L-lactate dehydrogenase (AC098459.1) in Rattus norvegicus

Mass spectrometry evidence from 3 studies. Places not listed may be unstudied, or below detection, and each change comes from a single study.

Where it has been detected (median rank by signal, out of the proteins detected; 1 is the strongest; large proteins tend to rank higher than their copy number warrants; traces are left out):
- bone marrow mesenchymal stromal cells  #79 of 7300 (1 study)
- frontal cortex  #260 of 4800 (1 study)
- cerebellum molecular layer  #520 of 5100 (1 study)